## Clostridioides difficile frr – Ribosome-recycling factor

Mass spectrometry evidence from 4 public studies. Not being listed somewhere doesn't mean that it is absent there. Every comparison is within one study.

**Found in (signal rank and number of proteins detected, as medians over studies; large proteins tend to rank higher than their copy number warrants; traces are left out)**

* cultured cells (Clostridioides difficile with Agathobacter rectalis)  no. 130 of 1700 (1 study)
* cultured cells  no. 120 of 1600 (3 studies, 120 to 170)
* spores  no. 630 of 1100 (1 study)

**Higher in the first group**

* co-culture with Agathobacter rectalis vs mono-culture, in Clostridioides difficile 630 grown anaerobically in mGAM medium: 1.5× (n=4)